## Mus musculus Ocm Oncomodulin

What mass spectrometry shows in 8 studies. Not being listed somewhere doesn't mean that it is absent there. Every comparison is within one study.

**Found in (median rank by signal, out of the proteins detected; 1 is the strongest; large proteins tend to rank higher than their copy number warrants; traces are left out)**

urine  #720 of 2000 (1 study)
cecal contents (microbial community with Mus musculus)  #970 of 1800 (1 study)
jejunum  #2900 of 7600 (2 studies, 1100 to 4800)
small intestine  #2900 of 6900 (1 study)
intestine  #3400 of 8000 (1 study)
ileum  #3300 of 6100 (1 study)

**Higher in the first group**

Pax6+/- mutant vs Pax6+/+ control, basal tears — tears of adult female mice — 2.7-fold (n=5)

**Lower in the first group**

corneal abrasion (18 h) vs basal, in Pax6+/+ mice — tears of adult female mice — 1.8-fold (n=5)
corneal abrasion (18 h) vs basal, in Pax6+/- mutant mice — tears of adult female mice — 2.6-fold (n=5)
corneal abrasion (18 h) vs basal, in Pax6+/- mutant mice — tears of adult male mice — 2.2-fold (n=5)